Title: Coiled-coil domain-containing protein 124 homolog (SPBC29A10.12) in Schizosaccharomyces pombe

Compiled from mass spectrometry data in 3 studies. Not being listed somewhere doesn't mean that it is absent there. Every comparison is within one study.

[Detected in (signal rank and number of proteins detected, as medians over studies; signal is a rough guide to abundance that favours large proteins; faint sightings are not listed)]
cultured cells; no. 1000 of 2400 (2 studies, 680 to 1400)

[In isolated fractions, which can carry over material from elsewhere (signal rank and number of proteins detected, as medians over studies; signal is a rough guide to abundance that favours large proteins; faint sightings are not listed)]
cultured cells, culture medium; no. 620 of 2800 (1 study)

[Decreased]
culture medium of Schizosaccharomyces pombe cells grown in defined synthetic medium for 12 h | phosphate starvation for 12 h vs phosphate-replete medium | 2.9-fold (n=3)